== Cortical synaptoneurosome proteome in FusΔNLS/+ knock-in versus wild-type mice ==

FUS is an RNA-binding protein that normally resides mostly in the nucleus. In one inherited form of ALS, mutations in its nuclear localization signal shift it into the cytoplasm. Synaptoneurosomes, a crude synaptic fraction, were prepared from the cortex of 6-month-old mice carrying one knock-in Fus allele that lacks this signal and compared with wild-type mice.

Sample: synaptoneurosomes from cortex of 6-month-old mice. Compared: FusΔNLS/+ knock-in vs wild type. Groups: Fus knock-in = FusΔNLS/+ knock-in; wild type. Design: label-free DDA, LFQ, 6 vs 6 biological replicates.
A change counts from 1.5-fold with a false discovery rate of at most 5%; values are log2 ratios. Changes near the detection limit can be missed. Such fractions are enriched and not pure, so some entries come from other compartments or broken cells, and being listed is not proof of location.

Of 2322 proteins compared, 1 was higher and none lower in “Fus knock-in” than in “wild type”.

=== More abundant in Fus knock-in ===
Fus: +1.9, 6/6 agree.

FUS rises about 3.6-fold, consistent with the mutant protein building up at synapses before overt disease. In the study, other synaptic proteins showed at most modest trends at this age. Such changes may be too mild, or confined to one synapse type, to be detected in this mixed cortical preparation.